== Danio rerio Ankyrin 3b (ank3b) ==

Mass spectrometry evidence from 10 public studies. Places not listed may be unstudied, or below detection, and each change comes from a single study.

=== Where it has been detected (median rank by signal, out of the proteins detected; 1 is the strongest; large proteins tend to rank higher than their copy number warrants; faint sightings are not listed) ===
- ventricle — no. 250 of 5000 (1 study)
- atrium — no. 290 of 5300 (1 study)
- heart — no. 370 of 1200 (1 study)
- heart ventricle — no. 250 of 440 (1 study)
- embryo — no. 1100 of 7700 (1 study)
- liver — no. 980 of 5200 (1 study)
- sperm — no. 1400 of 4700 (1 study)
- eye — no. 1500 of 2700 (1 study)
- larva — no. 2500 of 6000 (1 study)
- larval trunk — no. 2800 of 5700 (1 study)

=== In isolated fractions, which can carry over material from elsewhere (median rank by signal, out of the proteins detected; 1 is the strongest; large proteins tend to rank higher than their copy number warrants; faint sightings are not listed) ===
- lens, nucleus — no. 150 of 1500 (1 study)
- heart ventricle, half-decellularized extracellular matrix — no. 110 of 370 (1 study)
- heart ventricle, decellularized extracellular matrix — no. 110 of 360 (1 study)
- lens, cortex — no. 280 of 1600 (1 study)

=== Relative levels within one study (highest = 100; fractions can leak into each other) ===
- fractions of heart ventricle: decellularized extracellular matrix 100, half-decellularized extracellular matrix 85, whole 25

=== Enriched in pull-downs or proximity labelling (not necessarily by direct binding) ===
- fully decellularized vs native whole ventricles, in ventricles of adult zebrafish hearts: 3.6x (n=3)
- half-decellularized vs native whole ventricles, in ventricles of adult zebrafish hearts: 3.6x (n=3)